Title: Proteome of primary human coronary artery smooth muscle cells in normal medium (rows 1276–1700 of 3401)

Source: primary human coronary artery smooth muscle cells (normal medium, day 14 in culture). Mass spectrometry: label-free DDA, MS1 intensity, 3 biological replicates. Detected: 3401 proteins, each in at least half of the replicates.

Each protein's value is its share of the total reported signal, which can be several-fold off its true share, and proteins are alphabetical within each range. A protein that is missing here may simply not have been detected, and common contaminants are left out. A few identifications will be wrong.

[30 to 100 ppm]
  Inositol-1-monophosphatase (A0A140VJL8)
  Testicular tissue protein Li 96 (A0A140VJM0)
  Methionine adenosyltransferase 2 subunit beta (A0A140VJP2)
  Testis secretory sperm-binding protein Li 236P (A0A140VKA9)
  Receptor protein-tyrosine kinase (A8K2T7)
  Glucosamine-6-phosphate isomerase (A8K3S1)
  cDNA FLJ75699, highly similar to Homo sapiens osteoclast stimulating factor 1 (OSTF1), mRNA (A8K646)
  cDNA FLJ76936, highly similar to Homo sapiens RNA terminal phosphate cyclase domain 1 (RTCD1), mRNA (A8K8K1)
  cDNA FLJ78260, highly similar to Homo sapiens RNA binding motif protein 4, mRNA (A8K9U0)
  ABHD14A-ACY1 readthrough (ABHD14A-ACY1) [A0A1B0GW23]
  Acyl-coenzyme A thioesterase 13 (ACOT13) [Q9NPJ3]
  Lysosomal acid phosphatase (ACP2) [P11117]
  Acireductone dioxygenase (ADI1) [Q9BV57]
  Actin filament-associated protein 1 (AFAP1) [Q8N556]
  Axin interactor, dorsalization-associated protein (AIDA) [Q96BJ3]
  Peptidylprolyl isomerase (AIP) [B7SBB1]
  Aldehyde dehydrogenase family 16 member A1 (ALDH16A1) [Q8IZ83]
  AMP deaminase (AMPD2) [A0A024R098]
  Ankyrin-2 (ANK2) [Q01484]
  Acidic leucine-rich nuclear phosphoprotein 32 family member B (ANP32B) [Q92688]
  Acidic leucine-rich nuclear phosphoprotein 32 family member E (ANP32E) [Q9BTT0]
  Annexin A3 (ANXA3) [P12429]
  Apoptosis inhibitor 5 (API5) [Q9BZZ5]
  Amyloid beta precursor like protein 2 (APLP2) [Q06481]
  Apolipoprotein E (APOE) [P02649]
  Arfaptin-1 (ARFIP1) [P53367]
  Rho guanine nucleotide exchange factor 7 (ARHGEF7) [A0A2R8YG42]
  Aminopeptidase (ARTS-1) [A0A024RAR8]
  Cation-transporting ATPase (ATP13A1) [A0A024R7N2]
  Ataxin-10 (ATXN10) [Q9UBB4]
  cDNA, FLJ92810, highly similar to Homo sapiens protein phosphatase 1G (formerly 2C), magnesium-dependent, gamma isoform (PPM1G), mRNA (B2R665)
  Phosphomannomutase (B2R6D4)
  cDNA, FLJ94551 (B2R9T9)
  Carboxymethylenebutenolidase homolog (B2RD36)
  Protein arginine N-methyltransferase 5 (B2RDD7)
  cDNA, FLJ96587, highly similar to Homo sapiens SUMO-1 activating enzyme subunit 2 (UBA2), mRNA (B2RDF5)
  cDNA, FLJ96718, highly similar to Homo sapiens splicing factor, arginine/serine-rich 10 (transformer 2 homolog, Drosophila) (SFRS10), mRNA (B2RDQ3)
  cDNA FLJ90373 fis, clone NT2RP2004606, highly similar to Metalloproteinase inhibitor 1 (B3KQF4)
  cDNA FLJ33691 fis, clone BRAWH2002976, highly similar to GROWTH FACTOR RECEPTOR-BOUND PROTEIN 2 (B3KR50)
  cDNA FLJ60607, highly similar to Acyl-protein thioesterase 1 (B4DJV9)
  cDNA FLJ54018, highly similar to PDZ and LIM domain protein 5 (B7Z481)
  Barrier to autointegration factor 1, isoform CRA_a (BANF1) [A0A024R5H0]
  Dehydrogenase/reductase SDR family member 6 (BDH2) [Q9BUT1]
  Transcription factor BTF3 homolog 4 (BTF3L4) [Q96K17]
  Complement C3 (C3) [P01024]
  Chromosome 7 open reading frame 24 (C7orf24) [A0A090N7V5]
  Chromosome 9 open reading frame 19, isoform CRA_a (C9orf19) [D3DRP5]
  Calcium-regulated heat-stable protein 1 (CARHSP1) [Q9Y2V2]
  PAT complex subunit CCDC47 (CCDC47) [Q96A33]
  Coiled-coil domain-containing protein 50 (CCDC50) [Q8IVM0]
  Copper chaperone for superoxide dismutase (CCS) [O14618]
  CDC42 binding protein kinase beta (DMPK-like), isoform CRA_a (CDC42BPB) [A0A024R6N2]
  CDP-diacylglycerol--inositol 3-phosphatidyltransferase (CDIPT) [B3KY94]
  CDK5 regulatory subunit-associated protein 3 (CDK5RAP3) [Q96JB5]
  Charged multivesicular body protein 1a (CHMP1A) [Q9HD42]
  Cytoskeleton-associated protein 5 (CKAP5) [Q14008]
  CCHC-type zinc finger nucleic acid binding protein (CNBP) [P62633]
  COP9 signalosome complex subunit 3 (COPS3) [Q9UNS2]
  COP9 constitutive photomorphogenic homolog subunit 8 (Arabidopsis), isoform CRA_a (COPS8) [A0A024R4D1]
  Cellular retinoic acid-binding protein 2 (CRABP2) [P29373]
  Cysteine-rich protein 2 (CRIP2) [P52943]
  Chondroitin sulfate proteoglycan 4 (CSPG4) [Q6UVK1]
  C-terminal-binding protein 1 (CTBP1) [Q13363]
  Cullin-3 (CUL3) [Q13618]
  Cullin-4B (CUL4B) [Q13620]
  Cytochrome b5 (CYB5A) [P00167]
  Cytoplasmic FMR1-interacting protein 1 (CYFIP1) [Q7L576]
  Cytoglobin (CYGB) [Q8WWM9]
  Dystroglycan 1 (Dystrophin-associated glycoprotein 1), isoform CRA_a (DAG1) [A0A024R2W4]
  Dynactin subunit 3 (DCTN3) [O75935]
  7-dehydrocholesterol reductase isoform 1 (DHCR7) [A0A024R5F7]
  Protein diaphanous homolog 1 (DIAPH1) [A0A0G2JH68]
  Disks large homolog 1 (DLG1) [A0A0C4DFT3]
  Dual specificity phosphatase 3 (DUSP3) [B5BUI8]
  Mitochondrial dynamin-like 120 kDa protein (E5KLM1)
  Pyrroline-5-carboxylate reductase (E7D7X9)
  Ethylmalonyl-CoA decarboxylase (ECHDC1) [Q9NTX5]
  Proteasome adapter and scaffold protein ECM29 (ECPAS) [J3KN16]
  Eukaryotic translation elongation factor 1 epsilon-1 (EEF1E1) [O43324]
  EF-hand domain family, member D2, isoform CRA_a (EFHD2) [A0A024QZ77]
  Eukaryotic translation initiation factor 2A (EIF2A) [Q9BY44]
  Eukaryotic translation initiation factor 3 subunit M (EIF3M) [Q7L2H7]
  ER membrane protein complex subunit 1 (EMC1) [Q8N766]
  Exocyst complex component 5 (EXOC5) [A0A0A0MSI8]
  Phenylalanine--tRNA ligase alpha subunit (FARSA) [K7ER00]
  NADPH:adrenodoxin oxidoreductase, mitochondrial (FDXR) [A0A0A0MT64]
  Mitochondrial fission 1 protein (FIS1) [Q9Y3D6]
  Peptidyl-prolyl cis-trans isomerase FKBP11 (FKBP11) [Q9NYL4]
  Plasma alpha-L-fucosidase (FUCA2) [Q9BTY2]
  FYVE and coiled-coil domain-containing protein 1 (FYCO1) [Q9BQS8]
  Galactokinase (GALK1) [P51570]
  ARF GTPase-activating protein GIT2 (GIT2) [Q14161]
  Ganglioside GM2 activator (GM2A) [P17900]
  GDP-mannose pyrophosphorylase A, isoform CRA_a (GMPPA) [A0A024R482]
  Guanine nucleotide-binding protein subunit alpha-11 (GNA11) [P29992]
  Guanine nucleotide-binding protein subunit beta-4 (GNB4) [Q9HAV0]
  Glutathione peroxidase (GPX4) [K7EJ20]
  GDH/6PGL endoplasmic bifunctional protein (H6PD) [O95479]
  Hydroxyacyl-coenzyme A dehydrogenase, mitochondrial (HADH) [E9PF18]
  Hydroxyacylglutathione hydrolase, mitochondrial (HAGH) [Q16775]
  HCG31253, isoform CRA_a (hCG_31253) [A0A024R8A7]
  Epididymis secretory protein Li 303 (HEL-S-303) [V9HW44]
  Signal recognition particle subunit SRP72 (HEL103) [V9HWK0]
  Epididymis luminal protein 20 (HEL20) [V9HWF9]
  HLA class I histocompatibility antigen, A alpha chain (HLA-A) [P04439]
  Hemicentin-1 (HMCN1) [Q96RW7]
  3-hydroxy-3-methylglutaryl coenzyme A synthase (HMGCS1) [A0A024R059]
  Non-histone chromosomal protein HMG-14 (HMGN1) [P05114]
  Hydroxysteroid dehydrogenase-like protein 2 (HSDL2) [Q6YN16]
  Heat shock 27kDa protein family, member 7 (Cardiovascular), isoform CRA_c (HSPB7) [Q8N241]
  Isocitrate dehydrogenase [NAD] subunit alpha, mitochondrial (IDH3A) [P50213]
  Insulin-like growth factor 2 mRNA-binding protein 1 (IGF2BP1) [Q9NZI8]
  Insulin-like growth factor 2 mRNA-binding protein 2 (IGF2BP2) [F8W930]
  Cation-independent mannose-6-phosphate receptor (IGF2R) [P11717]
  IQ motif containing GTPase activating protein 2, isoform CRA_b (IQGAP2) [A0A024RAJ8]
  Integrin alpha-8 (ITGA8) [P53708]
  JTV1 gene, isoform CRA_a (JTV1) [A0A024QZY1]
  Importin subunit alpha-5 (KPNA1) [P52294]
  Importin subunit alpha-3 (KPNA4) [O00629]
  Purine nucleoside phosphorylase LACC1 (LACC1) [Q8IV20]
  Serine beta-lactamase-like protein LACTB, mitochondrial (LACTB) [P83111]
  Leiomodin-1 (LMOD1) [P29536]
  Leucyl-cystinyl aminopeptidase (LNPEP) [Q9UIQ6]
  Lysyl oxidase (LOX) [D0PNI2]
  U6 snRNA-associated Sm-like protein LSm4 (LSM4) [V9GZ56]
  Leucine zipper protein 1, isoform CRA_a (LUZP1) [A0A024RAC0]
  Lysophospholipase II, isoform CRA_f (LYPLA2) [A0A140VJC9]
  Protein LZIC (LZIC) [Q8WZA0]
  Leucine zipper transcription factor-like protein 1 (LZTFL1) [Q9NQ48]
  Muscleblind-like protein 1 (MBNL1) [H7C4T5]
  Membrane-bound acylglycerophosphatidylinositol O-acyltransferase MBOAT7 (MBOAT7) [Q96N66]
  Methionine aminopeptidase 2 (METAP2) [A0A140VJE3]
  Microsomal glutathione S-transferase 1, isoform CRA_a (MGST1) [A0A024RAX2]
  MOB kinase activator 1B (MOB1B) [Q7L9L4]
  Mannosyl-oligosaccharide glucosidase (MOGS) [Q13724]
  3-mercaptopyruvate sulfurtransferase (MPST) [P25325]
  Myelin protein zero-like 1, isoform CRA_b (MPZL1) [A8K5D4]
  MTHFD1L protein (MTHFD1L) [B7ZM99]
  MYG1 exonuclease (MYG1) [Q9HB07]
  Myosin light chain 4 (MYL4) [P12829]
  Alpha-N-acetylgalactosaminidase (NAGA) [P17050]
  Alpha-N-acetylglucosaminidase (NAGLU) [P54802]
  Neutral cholesterol ester hydrolase 1 (NCEH1) [A0A0A0MTJ9]
  BOS complex subunit NCLN (NCLN) [Q969V3]
  NADH dehydrogenase [ubiquinone] 1 alpha subcomplex subunit 2 (NDUFA2) [O43678]
  Protein NipSnap homolog 1 (NIPSNAP1) [Q9BPW8]
  Nucleolar protein 56 (NOP56) [O00567]
  Nuclear protein localization protein 4 homolog (NPLOC4) [Q8TAT6]
  NAD(P)H dehydrogenase, quinone 2, isoform CRA_a (NQO2) [A0A024QZT9]
  Neuropilin-1 (NRP1) [O14786]
  Sterol-4-alpha-carboxylate 3-dehydrogenase, decarboxylating (NSDHL) [Q15738]
  Nudix (Nucleoside diphosphate linked moiety X)-type motif 21, isoform CRA_a (NUDT21) [A0A024R6W2]
  Endoplasmic reticulum protein SC65 (P3H4) [Q92791]
  PARP1 [A0A024R3T8]
  Protein mono-ADP-ribosyltransferase PARP4 (PARP4) [Q9UKK3]
  Prefoldin subunit 4 (PFDN4) [E9PQY2]
  Prefoldin subunit 5 (PFDN5) [Q99471]
  ATP-dependent 6-phosphofructokinase (PFKM) [A0A2R8Y891]
  Pleckstrin homology-like domain family B member 1 (PHLDB1) [Q86UU1]
  Phosphatidylinositol 4-kinase type 2-alpha (PI4K2A) [Q9BTU6]
  Phospholipase A-2-activating protein (PLAA) [Q9Y263]
  Plasminogen activator (PLAT) [B8ZX62]
  Phospholipid phosphatase 1 (PLPP1) [O14494]
  Phospholipid phosphatase 3 (PLPP3) [O14495]
  Paraoxonase 2, isoform CRA_a (PON2) [A0A0J9YXF2]
  Liprin-beta-1 (PPFIBP1) [Q86W92]
  Protein kinase C (PRKCA) [A0A169TED2]
  Proteasome (Prosome, macropain) activator subunit 3 (PA28 gamma Ki), isoform CRA_a (PSME3) [A0A024R203]
  Paraspeckle component 1 (PSPC1) [Q8WXF1]
  Prostaglandin G/H synthase 1 (PTGS1) [P23219]
  Pentraxin-related protein PTX3 (PTX3) [P26022]
  Poly(U)-binding-splicing factor PUF60 (PUF60) [Q9UHX1]
  PUM2 protein (PUM2) [B7ZL34]
  Transcriptional activator protein Pur-alpha (PURA) [Q00577]
  Peroxidasin homolog (PXDN) [Q92626]
  Cathepsin Z (Q5U000)
  Lipase (Q6ZUY8)
  RAB13 protein (RAB13) [Q504R6]
  Ras-related protein Rab-32 (RAB32) [Q13637]
  RAB3 GTPase activating protein subunit 1 (RAB3GAP1) [B9A6J2]
  Rab3 GTPase-activating protein non-catalytic subunit (RAB3GAP2) [Q9H2M9]
  Ras-related protein Rab-8B (RAB8B) [Q92930]
  Ras-related protein Rap-2c (RAP2C) [Q9Y3L5]
  RNA-binding protein 39 (RBM39) [Q14498]
  RNA-binding protein 8A (RBM8A) [Q9Y5S9]
  ATP-dependent DNA helicase Q1 (RECQL) [P46063]
  RNA-binding protein RO60 (RO60) [P10155]
  Rho-associated protein kinase (ROCK1) [D9ZGF8]
  Ribosomal protein S23, isoform CRA_a (RPS23) [A8K517]
  Ras-related GTP-binding protein D (RRAGD) [Q9NQL2]
  RUN and FYVE domain-containing protein 1 (RUFY1) [Q96T51]
  SUMO-1 activating enzyme subunit 1, isoform CRA_b (SAE1) [A0A024R0R4]
  Ribosome maturation protein SBDS (SBDS) [A0A087X020]
  N-terminal kinase-like protein (SCYL1) [Q96KG9]
  Signal peptidase complex catalytic subunit SEC11 (SEC11L1) [A0A024RC78]
  Protein transport protein Sec16A (SEC16A) [O15027]
  SEC23-interacting protein (SEC23IP) [Q9Y6Y8]
  SEC63-like (S. cerevisiae) (SEC63) [A0A0S2Z5M1]
  Sentrin-specific protease 3 (SENP3) [Q9H4L4]
  Septin-8 (SEPTIN8) [Q92599]
  Serine incorporator 1 (SERINC1) [Q9NRX5]
  Serpin B9 (SERPINB9) [P50453]
  Splicing factor 3a, subunit 1, 120kDa, isoform CRA_a (SF3A1) [A0A024R1K8]
  Splicing factor 3B subunit 2 (SF3B2) [Q13435]
  N-sulphoglucosamine sulphohydrolase (SGSH) [P51688]
  SH3 domain-containing kinase-binding protein 1 (SH3KBP1) [Q96B97]
  Superkiller complex protein 8 (SKIC8) [Q9GZS3]
  Solute carrier family 16 (Monocarboxylic acid transporters), member 1, isoform CRA_b (SLC16A1) [A0A024R0H1]
  Solute carrier family 38, member 2, isoform CRA_b (SLC38A2) [A0A024R0W3]
  Slit homolog 3 protein (SLIT3) [O75094]
  Smoothelin (SMTN) [A0A087X1R1]
  Small nuclear ribonucleoprotein 70kDa polypeptide (RNP antigen), isoform CRA_b (SNRP70) [A0A024QZD5]
  Beta-2-syntrophin (SNTB2) [Q13425]
  NHP2-like protein 1 (SNU13) [B1AHD1]
  SNX5 protein (SNX5) [Q6P5V6]
  Spastic paraplegia 20 isoform 1 (SPG20) [A0A024RDV9]
  Signal recognition particle 14 kDa protein (SRP14) [P37108]
  Signal recognition particle 9 kDa protein (SRP9) [P49458]
  Serrate RNA effector molecule homolog (SRRT) [Q9BXP5]
  Serine/arginine-rich splicing factor 7 (SRSF7) [Q16629]
  Serine/arginine-rich splicing factor 9 (SRSF9) [Q13242]
  Signal transducer and activator of transcription 2 (STAT2) [P52630]
  Striatin, calmodulin binding protein 3 (STRN3) [A0AV58]
  E3 ubiquitin-protein ligase CHIP (STUB1) [Q9UNE7]
  Syntaxin-4 (STX4) [Q12846]
  Syntaxin-binding protein 1 (STXBP1) [P61764]
  Succinate--CoA ligase (SUCLA2) [E5KS55]
  Surfeit locus protein 4 (SURF4) [O15260]
  Syncoilin (SYNC) [Q9H7C4]
  TAR DNA binding protein, isoform CRA_b (TARDBP) [A0A024R4E2]
  Transcription elongation factor A protein 1 (TCEA1) [A0A1W2PPZ5]
  V-type proton ATPase subunit a (TCIRG1) [A0A024R5E5]
  Trans-Golgi network integral membrane protein 2 (TGOLN2) [O43493]
  Thimet oligopeptidase (THOP1) [P52888]
  Mitochondrial import inner membrane translocase subunit TIM44 (TIMM44) [O43615]
  Metalloproteinase inhibitor 3 (TIMP3) [P35625]
  Calcium load-activated calcium channel (TMCO1) [Q9UM00]
  Transmembrane emp24 domain-containing protein 7 (TMED7) [Q9Y3B3]
  Transmembrane protein 119 (TMEM119) [Q4V9L6]
  Transmembrane protein 59, isoform CRA_e (TMEM59) [D3DQ48]
  Torsin-1A-interacting protein 2 (TOR1AIP2) [Q8NFQ8]
  TP53-binding protein 1 (TP53BP1) [Q12888]
  TSC22 domain family protein 1 (TSC22D1) [Q15714]
  Tetraspanin-8 (TSPAN8) [P19075]
  Translocator protein (TSPO) [P30536]
  Tetratricopeptide repeat protein 27 (TTC27) [Q6P3X3]
  Tubulin tyrosine ligase-like family, member 12, isoform CRA_a (TTLL12) [A0A024R4U3]
  UDP-N-acetylhexosamine pyrophosphorylase (UAP1) [Q16222]
  NEDD8-conjugating enzyme Ubc12 (UBE2M) [P61081]
  Ubiquitin-conjugating enzyme E2 variant 2 (UBE2V2) [Q15819]
  Cytochrome b-c1 complex subunit Rieske, mitochondrial (UQCRFS1) [P47985]
  Ubiquitin carboxyl-terminal hydrolase 39 (USP39) [Q53GS9]
  Vacuolar protein sorting-associated protein VTA1 homolog (VTA1) [Q9NP79]
  WD repeat and FYVE domain containing 1, isoform CRA_a (WDFY1) [A0A024R488]
  YTH domain-containing family protein 3 (YTHDF3) [A0A087WY31]

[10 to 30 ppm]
  Transmembrane 9 superfamily member (A0A024QYS2)
  Testis secretory sperm-binding protein Li 200a (A0A140VK73)
  Testis tissue sperm-binding protein Li 94mP (A0A140VKH7)
  Mitochondrial-processing peptidase subunit beta (A8K1E9)
  cDNA FLJ76656, highly similar to Homo sapiens scaffold attachment factor B (SAFB), mRNA (A8K329)
  ER membrane protein complex subunit 2 (A8K4K9)
  cDNA FLJ75877, highly similar to Homo sapiens 5'-nucleotidase, cytosolic II (NT5C2), mRNA (A8K6K2)
  Biglycan (A8K7E0)
  cDNA FLJ76467, highly similar to Homo sapiens acyl-CoA synthetase long-chain family member 1 (ACSL1), mRNA (A8K9T3)
  cDNA FLJ75831, highly similar to Homo sapiens exportin, tRNA (nuclear export receptor for tRNAs) (XPOT), mRNA (A8KA19)
  Multidrug resistance-associated protein 1 (ABCC1) [P33527]
  Abl interactor 1 (ABI1) [Q8IZP0]
  Acyl-coenzyme A thioesterase 9, mitochondrial (ACOT9) [Q9Y305]
  ADP-ribosylhydrolase ARH3 (ADPRS) [Q9NX46]
  Proteasomal ubiquitin receptor ADRM1 (ADRM1) [Q16186]
  ArfGAP with FG repeats 1 isoform 2 (AGFG1) [A0A0S2Z462]
  Adenosylhomocysteinase (AHCYL1) [A0A024R0A8]
  Methylmalonate-semialdehyde/malonate-semialdehyde dehydrogenase [acylating], mitochondrial (ALDH6A1) [Q02252]
  Rho GTPase-activating protein 17 (ARHGAP17) [Q68EM7]
  LisH domain-containing protein ARMC9 (ARMC9) [Q7Z3E5]
  Armadillo repeat-containing X-linked protein 3 (ARMCX3) [Q9UH62]
  Argininosuccinate lyase isoform 1 (ASL) [A0A024RDL8]
  Ataxin-2-like protein (ATXN2L) [Q8WWM7]
  Cytochrome b-c1 complex subunit 7 (B2R4A2)
  cDNA, FLJ95058, highly similar to Homo sapiens carnitine palmitoyltransferase 1A (liver) (CPT1A),nuclear gene encoding mitochondrial protein, mRNA (B2RAQ8)
  cDNA, FLJ95615, highly similar to Homo sapiens ubiquitin-activating enzyme E1C (UBA3 homolog, yeast)(UBE1C), mRNA (B2RBP3)
  cDNA FLJ10358 fis, clone NT2RM2001238, highly similar to Glutaminase kidney isoform, mitochondrial (B3KM58)
  AP-1 complex subunit gamma (B3KXW5)
  cDNA FLJ56420, highly similar to Aspartyl aminopeptidase (B7Z7F0)
  cDNA FLJ55606, highly similar to Alpha-2-HS-glycoprotein (B7Z8Q2)
  Bisphosphoglycerate mutase (BPGM) [P07738]
  Mitotic checkpoint protein BUB3 (BUB3) [O43684]
  Basic leucine zipper and W2 domains 2, isoform CRA_a (BZW2) [A0A024RA42]
  UPF0696 protein C11orf68 (C11orf68) [Q9H3H3]
  Caspase-3 (CASP3) [P42574]
  Caveolin-2 (CAV2) [P51636]
  Cell division cycle and apoptosis regulator protein 1 (CCAR1) [Q8IX12]
  Coiled-coil domain-containing protein 22 (CCDC22) [O60826]
  Tetraspanin (CD151) [A0A024RCB3]
  Cyclin-dependent kinase inhibitor 2A (CDKN2A) [K7PML8]
  Charged multivesicular body protein 3 (CHMP3) [Q9Y3E7]
  Collagen, type XVIII, alpha 1, isoform CRA_b (COL18A1) [D3DSM5]
  COMM domain-containing protein 2 (COMMD2) [Q86X83]
  COP9 signalosome complex subunit 6 (COPS6) [Q7L5N1]
  Coatomer subunit zeta-1 (COPZ1) [F8VVA7]
  Coatomer subunit zeta-2 (COPZ2) [Q9P299]
  Oxygen-dependent coproporphyrinogen-III oxidase, mitochondrial (CPOX) [P36551]
  Crk-like protein (CRKL) [P46109]
  Casein kinase II subunit alpha' (CSNK2A2) [P19784]
  Cathepsin K (CTSK) [P43235]
  Cathepsin L1 (CTSL1) [A5PLM9]
  Discoidin domain-containing receptor 2 (DDR2) [Q16832]
  Probable ATP-dependent RNA helicase DDX6 (DDX6) [P26196]
  Dehydrogenase/reductase SDR family member 7 (DHRS7) [Q9Y394]
  ATP-dependent RNA helicase DHX15 (DHX15) [O43143]
  Acetyltransferase component of pyruvate dehydrogenase complex (DLAT) [A0A024R3D8]
  DnaJ homolog subfamily C member 1 (DNAJC1) [Q96KC8]
  DnaJ homolog subfamily C member 10 (DNAJC10) [Q8IXB1]
  DnaJ homolog subfamily C member 8 (DNAJC8) [O75937]
  2'-deoxynucleoside 5'-phosphate N-hydrolase 1 (DNPH1) [H0Y8X4]
  Dolichol-phosphate mannosyltransferase subunit 1 (DPM1) [H0Y368]
  Cytoplasmic dynein 1 light intermediate chain 1 (DYNC1LI1) [Q9Y6G9]
  EGF containing fibulin-like extracellular matrix protein 1 isoform 1 (EFEMP1) [A0A0S2Z4F1]
  Interferon-induced, double-stranded RNA-activated protein kinase (EIF2AK2) [P19525]
  Eukaryotic initiation factor 4A-III (EIF4A3) [P38919]
  Epsin-1 (EPN1) [Q9Y6I3]
  EVI5-like protein (EVI5L) [Q96CN4]
  FARP1 (FARP1) [A0A2X0TVY0]
  Follistatin-related protein 1 (FSTL1) [Q12841]
  Golgi-specific brefeldin A-resistance guanine nucleotide exchange factor 1 (GBF1) [Q92538]
  Guanine nucleotide-binding protein G(i) subunit alpha-3 (GNAI3) [P08754]
  Golgi integral membrane protein 4 (GOLIM4) [O00461]
  Golgi-associated PDZ and coiled-coil motif-containing protein (GOPC) [Q9HD26]
  Glypican-6 (GPC6) [Q9Y625]
  Glutathione S-transferase theta-1 (GSTT1) [P30711]
  Guanylate kinase 1, isoform CRA_b (GUK1) [A0A024R3U5]
  DnaJ homolog subfamily C member 14 (H0YHG0)
  Very-long-chain (3R)-3-hydroxyacyl-CoA dehydratase 3 (HACD3) [Q9P035]
  Hepatoma-derived growth factor-related protein 2 (HDGFL2) [Q7Z4V5]
  Heat-responsive protein 12, isoform CRA_a (HRSP12) [A0A024R9H2]
  Heat shock factor-binding protein 1 (HSBP1) [O75506]
  Interferon-induced protein with tetratricopeptide repeats 3, isoform CRA_a (IFIT3) [Q5T765]
  Interleukin-6 receptor subunit beta (IL6ST) [P40189]
  Ubiquitin-like protein ISG15 (ISG15) [P05161]
  Nucleotide diphosphatase (ITPA) [A0A0S2Z3W7]
  ITSN1 (ITSN1) [A0A2X0TVY8]
  Kynurenine--oxoglutarate transaminase 3 (KYAT3) [Q6YP21]
  La-related protein 1 (LARP1) [Q6PKG0]
  Uncharacterized protein (LOC51035) [A0A024R539]
  U6 snRNA-associated Sm-like protein LSm2 (LSM2) [Q9Y333]
  U6 snRNA-associated Sm-like protein LSm6 (LSM6) [P62312]
  Cation-dependent mannose-6-phosphate receptor (M6PR) [P20645]
  Dual specificity mitogen-activated protein kinase kinase 1 (MAP2K1) [Q02750]
  Mitochondrial antiviral-signaling protein (MAVS) [Q7Z434]
  Mesoderm-specific transcript homolog protein (MEST) [Q5EB52]
  Methyltransferase-like protein 7A (METTL7A) [H0YI09]
  Transport and Golgi organization protein 1 homolog (MIA3) [Q5JRA6]
  [F-actin]-monooxygenase MICAL1 (MICAL1) [Q8TDZ2]
  Matrix metallopeptidase 2 (Gelatinase A, 72kDa gelatinase, 72kDa type IV collagenase), isoform CRA_a (MMP2) [A0A024R6R4]
  Bifunctional methylenetetrahydrofolate dehydrogenase/cyclohydrolase, mitochondrial (MTHFD2) [P13995]
  Matrix-remodelling associated 8, isoform CRA_a (MXRA8) [A0A024R0A0]
  Myosin light chain 6B (MYL6B) [P14649]
  N-alpha-acetyltransferase 50 (NAA50) [Q9GZZ1]
  NEDD8-activating enzyme E1 regulatory subunit (NAE1) [Q13564]
  Nuclear receptor coactivator 7, isoform CRA_c (NCOA7) [H0UI55]
  NADH dehydrogenase (Ubiquinone) 1 alpha subcomplex, 5, 13kDa, isoform CRA_b (NDUFA5) [A0A024R745]
  NADH dehydrogenase [ubiquinone] iron-sulfur protein 2, mitochondrial (NDUFS2) [O75306]
  NADH dehydrogenase [ubiquinone] iron-sulfur protein 6, mitochondrial (NDUFS6) [D6RBT3]
  NADH dehydrogenase [ubiquinone] iron-sulfur protein 7, mitochondrial (NDUFS7) [F5GXJ1]
  NADH dehydrogenase [ubiquinone] flavoprotein 2, mitochondrial (NDUFV2) [E7EPT4]
  NIMA (Never in mitosis gene a)-related kinase 9, isoform CRA_a (NEK9) [A0A024R6D1]
  Neurofascin (NFASC) [H7BY57]
  Nardilysin (NRDC) [B1AKJ5]
  Nuclear pore complex protein Nup160 (NUP160) [Q12769]
  Nuclear pore complex protein Nup93 (NUP93) [H3BVG0]
  Polyadenylate-binding protein 2 (PABPN1) [Q86U42]
  Bifunctional 3'-phosphoadenosine 5'-phosphosulfate synthase 1 (PAPSS1) [O43252]
  Choline-phosphate cytidylyltransferase A (PCYT1A) [C9JEJ2]
  Prefoldin subunit 1 (PFDN1) [O60925]
  Phosphatidylinositol 5-phosphate 4-kinase type-2 alpha (PIP4K2A) [P48426]
  Pleckstrin homology domain-containing family O member 2 (PLEKHO2) [Q8TD55]
  PMVK protein (PMVK) [Q6FGV9]
  Protein phosphatase inhibitor 2 (PPP1R2) [P41236]
  Serine/threonine-protein phosphatase 4 regulatory subunit 1 (PPP4R1) [Q8TF05]
  Serine/threonine-protein phosphatase 5 (PPP5C) [P53041]
  Palmitoyl-protein thioesterase 1 (PPT1) [A0A286YFF7]
  Protein arginine N-methyltransferase 1 (PRMT1) [Q99873]
  Pre-mRNA-processing factor 40 homolog A (PRPF40A) [O75400]
  PC4 and SFRS1-interacting protein (PSIP1) [O75475]
  Tyrosine-protein phosphatase non-receptor type (PTPN1) [A8K3M3]
  Tyrosine-protein phosphatase non-receptor type 23 (PTPN23) [Q9H3S7]
  Poliovirus receptor (PVR) [A0A0C4DG49]
  Paxillin (PXN) [A0A1B0GTU4]
  NADPH--hemoprotein reductase (Q59ED7)
  Trifunctional purine biosynthetic protein adenosine-3 (Q59HH3)
  Rab11 family-interacting protein 5 (RAB11FIP5) [A0A1B0GTL5]
  Ras-related protein Rab-1B (RAB1B) [Q9H0U4]
  RAB21, member RAS oncogene family, isoform CRA_a (RAB21) [A0A024RBA9]
  Ras-related protein Rab-9A (RAB9A) [P51151]
  RABGGTA protein (RABGGTA) [Q6FHF7]
  DNA repair protein RAD50 (RAD50) [Q92878]
  E3 SUMO-protein ligase RanBP2 (RANBP2) [P49792]
  Retinol dehydrogenase 11 isoform 1 (RDH11) [A0A0S2Z583]
  Replication protein A 14 kDa subunit (RPA3) [P35244]
  Saccharopine dehydrogenase-like oxidoreductase (SCCPDH) [Q8NBX0]
  Translocation protein SEC62 (SEC62) [Q99442]
  Selenoprotein M (SELENOM) [Q8WWX9]
  Septin 10, isoform CRA_c (SEPT10) [B5ME97]
  Pigment epithelium-derived factor (SERPINF1) [P36955]
  Small glutamine-rich tetratricopeptide repeat-containing protein alpha (SGTA) [O43765]
  Monocarboxylate transporter 4 (SLC16A3) [O15427]
  Solute carrier family 35 member F6 (SLC35F6) [Q8N357]
  U5 small nuclear ribonucleoprotein 200 kDa helicase (SNRNP200) [O75643]
  Sorting nexin-17 (SNX17) [Q15036]
  Sorbin and SH3 domain-containing protein 2 (SORBS2) [O94875]
  Dolichyl-diphosphooligosaccharide--protein glycosyltransferase subunit STT3B (STT3B) [Q8TCJ2]
  Syntaxin-5 (STX5) [Q13190]
  Syntaxin-binding protein 3 (STXBP3) [O00186]
  Nucleolysin TIAR (TIAL1) [Q01085]
  Transmembrane protein 192 (TMEM192) [Q8IY95]
  Trinucleotide repeat containing 5, isoform CRA_c (TNRC5) [A0A024RD07]
  Mitochondrial import receptor subunit TOM40 homolog (TOMM40) [O96008]
  Tumor protein D53 (TPD52L1) [J3KNE7]
  Translin-associated factor X, isoform CRA_c (TSNAX) [A0A024R3V8]
  U2 small nuclear RNA auxillary factor 1 isoform a (U2AF1) [B5BU08]
  Ubiquitin-like modifier-activating enzyme 5 (UBA5) [Q9GZZ9]
  Ubiquitin carboxyl-terminal hydrolase (UCHL5) [Q5LJA9]
  Protein unc-45 homolog A (UNC45A) [A0A1W2PNX8]
  Vasorin (VASN) [Q6EMK4]
  Zinc finger CCCH-type antiviral protein 1 (ZC3HAV1) [Q7Z2W4]